SM 38:2

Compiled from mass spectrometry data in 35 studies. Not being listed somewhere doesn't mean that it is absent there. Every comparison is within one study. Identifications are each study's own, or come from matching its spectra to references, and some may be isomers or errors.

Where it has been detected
- blood plasma (Homo sapiens); 9 studies
- blood plasma (Mus musculus); 4 studies
- blood serum (Homo sapiens); 3 studies
- sciatic nerve (Mus musculus); 3 studies
- kidney (Mus musculus); 2 studies
- retina (Mus musculus); 2 studies
- lung airways (Mus musculus); 2 studies
- right ventricle (Ovis aries); 2 studies
- blood plasma (Canis lupus familiaris); 1 study
- SKOV3IP1 cells (Homo sapiens); 1 study
- Huh7 cells (Homo sapiens); 1 study
- Huh-7 Lok cells (Homo sapiens); 1 study
- subcutaneous adipose tissue (Homo sapiens); 1 study
- pancreatic cyst fluid (Homo sapiens); 1 study
- skeletal muscle (Homo sapiens); 1 study
- muscle (Homo sapiens); 1 study
- umbilical cord blood plasma (Homo sapiens); 1 study
- cord blood plasma (Homo sapiens); 1 study
- adipose stem cells (Homo sapiens); 1 study
- Hep3B cells (Homo sapiens); 1 study
- dorsal root ganglion (Mus musculus); 1 study
- macrophages (Mus musculus); 1 study
- skeletal muscle (Mus musculus); 1 study
- liver (Mus musculus); 1 study
- paw skin (Mus musculus); 1 study
- choroid/RPE (Mus musculus); 1 study
- blood plasma (Rattus norvegicus); 1 study
- supraspinatus muscle (Rattus norvegicus); 1 study

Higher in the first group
- high-fat diet vs control diet, at 16 weeks, in blood plasma of male C57BL/6 mice: 3.7× (n=10)
- high-fat diet vs control diet, at 24 weeks, in blood plasma of male C57BL/6 mice: 1.9× (n=8)

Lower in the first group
- diet reversal to 10% fat vs continued high-fat diet, at 24 weeks, in blood plasma of male C57BL/6 mice: 1.8× (n=8)
- infarct region 3 days after ischemia/reperfusion vs sham control, in left ventricle heart tissue of mice: 1.8× (n=6)
- border region 3 days after ischemia/reperfusion vs sham control, in left ventricle heart tissue of mice: 1.6× (n=6)
- house dust mite sensitization vs saline, filtered air, in microdissected lung airways of adult female BALB/c mice: 1.6× (n=8)
- house dust mite sensitization vs saline, filtered air, in microdissected lung airways of adult male BALB/c mice: 1.8× (n=8)